Mus musculus Cytochrome P450 4A12A (Cyp4a12a)

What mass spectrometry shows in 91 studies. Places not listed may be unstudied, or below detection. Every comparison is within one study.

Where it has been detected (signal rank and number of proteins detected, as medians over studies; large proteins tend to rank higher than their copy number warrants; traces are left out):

liver  rank 640 of 4800 (68 studies, middle half 430 to 960)
tendon  rank 780 of 2300 (1 study)
hepatocytes  rank 1100 of 3900 (3 studies, 790 to 1600)
sperm  rank 1300 of 4600 (2 studies, 1300 to 1400)
kidney tubules  rank 1600 of 6100 (2 studies, 1500 to 1700)
kidney  rank 1900 of 5900 (9 studies, middle half 1100 to 2100)
primary hepatocytes  rank 2100 of 4900 (2 studies, 1500 to 2700)
glomerulus  rank 2800 of 7400 (2 studies, 2400 to 3300)
kidney glomerulus  rank 3100 of 8800 (1 study)
liver sinusoidal endothelial cells  rank 4200 of 6500 (1 study)
glomeruli  rank 5800 of 9700 (1 study)

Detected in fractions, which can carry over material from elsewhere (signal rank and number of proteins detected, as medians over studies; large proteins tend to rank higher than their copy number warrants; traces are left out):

liver, post-nuclear supernatant  rank 630 of 3800 (1 study)
liver, mitochondria  rank 490 of 2300 (4 studies, 380 to 750)
liver, cytoplasm  rank 1300 of 6600 (1 study)
liver, membranes  rank 970 of 3500 (1 study)

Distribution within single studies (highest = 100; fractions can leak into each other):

liver 100, kidney 15, brain 11
liver 100, kidney 23, brain 10
liver 100, kidney 52

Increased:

kidney of male mice | ischemia-reperfusion injury vs sham, both on methionine-deprived diet | 1.5x (n=3)
liver of male C57BL/6 mice | NPLC0393 vs no NPLC0393, both with CCl4 | 2.4x (n=3)
liver tissue of adult male C57BL/6N mice on a high-fat diet | IMT vs vehicle, both on a high-fat diet | 2x (n=3)
ultrapure mitochondria isolated from liver of adult male C57BL/6N mice on a high-fat diet | IMT vs vehicle, both on a high-fat diet | 2.3x (n=3)
liver of adult Nr3c1 fl/fl mice | hepatocyte GR knockout vs GFP control, fed at zeitgeber time 18 | 1.6x (n=6)
primary hepatocytes isolated from liver of adult male C57BL/6NTac mice and 2D-cultured vs liver of adult male C57BL/6NTac mice | 24 h 2D culture of primary hepatocytes vs whole liver | 2.1x (n=8)

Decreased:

kidney of adult mice | unilateral ureteral obstruction vs sham operation | 610x (n=5)
kidney of male mice | methionine-deprived diet vs control diet, both after ischemia-reperfusion injury | 1.6x (n=3)
mitochondria isolated from liver of adult C3H/HeJ mice | DEN-induced tumor vs saline-treated liver | 6.8x (n=8)
mitochondria isolated from liver of adult C3H/HeJ mice | DEN-induced tumor vs nontumor tissue of DEN-treated mice | 4.4x (n=9)
liver of C57BL/6N-background mice | Apc/Smad4 intestinal cancer cachexia vs wild-type littermates, males | 4.2x (n=2)
liver of BALB/c nude mice | SEKI melanoma xenograft cachexia vs tumour-free controls, males | 3.8x (n=2)
liver of mice | high-fat diet vs normal chow, wild type | 2.6x (n=5)
liver of male C57BL/6 mice | CCl4 vs olive oil control | 6.6x (n=3)
liver of LAP-tTA/tetO-MYC mice | MYC-driven hepatocellular carcinoma (MYC on) vs normal liver (MYC off) | 2.5x (n=9)
liver tissue of adult male C57BL/6N mice on a high-fat diet vs liver tissue of adult male C57BL/6N mice on a chow diet | high-fat diet vs chow diet, both vehicle-treated | 2.2x (n=3)
ultrapure mitochondria isolated from liver of adult male C57BL/6N mice on a high-fat diet vs ultrapure mitochondria isolated from liver of adult male C57BL/6N mice on a chow diet | high-fat diet vs chow diet, both vehicle-treated | 2.5x (n=3)
liver of mice | advanced NASH (fibrotic) vs normal | 1.7x (n=8)
liver of Ldlr-deficient mice | high-fat diet vs regular chow diet, 3 months | 2.2x (n=6)
liver of Ldlr-deficient mice | high-fat diet vs regular chow diet, 6 months | 2.2x (n=6)
liver of mice | liver-specific Lonp1 knockout vs wild type | 8.3x (n=3)
liver of male C57BL/6J mice | cold (5 °C) vs thermoneutral (30 °C), 3 weeks | 2x (n=8)
liver of mice | long-acting glucagon analogue vs vehicle, chow diet | 4.9x (n=4)
liver of mice | high-fat diet vs normal chow diet | 4.9x (n=8)

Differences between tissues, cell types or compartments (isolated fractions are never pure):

Mus musculus | kidney vs brain | 1.4x higher (n=2)
Mus musculus | kidney vs brain | 2.2x higher (n=2)
Mus musculus nuclear extract | kidney vs liver, ZT7 | 13x lower (n=3)
hepatocytes sorted by CD73 and E-cadherin from mouse liver | lobule layer 8 vs lobule layer 1 | 3.3x lower (n=5)
Mus musculus | liver vs brain | 9.3x higher (n=2)
Mus musculus | liver vs brain | 9.6x higher (n=2)